yqkD – Uncharacterized protein YqkD in Bacillus subtilis

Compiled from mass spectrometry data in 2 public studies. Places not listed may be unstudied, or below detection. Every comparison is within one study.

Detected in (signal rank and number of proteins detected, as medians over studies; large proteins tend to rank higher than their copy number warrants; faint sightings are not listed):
endospores: rank 72 of 140 (1 study)

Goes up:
pellicle biofilm of Bacillus subtilis NCIB 3610; 20 h vs 8 h of biofilm growth: 1.8-fold (n=3)
pellicle biofilm of Bacillus subtilis NCIB 3610; 32 h vs 8 h of biofilm growth: 2.3-fold (n=3)